## RING-type E3 ubiquitin transferase (CYC4), Drosophila melanogaster

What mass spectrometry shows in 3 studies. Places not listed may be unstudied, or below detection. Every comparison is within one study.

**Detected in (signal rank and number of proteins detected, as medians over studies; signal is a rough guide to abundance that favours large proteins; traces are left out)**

larva; #2300 of 5000 (1 study)
prepupa; #2900 of 6900 (1 study)

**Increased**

P. entomophila infection (16 h) vs uninfected — dissected guts of adult male Drosophila melanogaster — 1.5x (n=5)
P. entomophila infection (16 h) vs uninfected — dissected guts of adult female Drosophila melanogaster — 1.6x (n=5)

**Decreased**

salm knockdown vs wild type — indirect flight muscles of adult Drosophila melanogaster — 2.4x (n=2)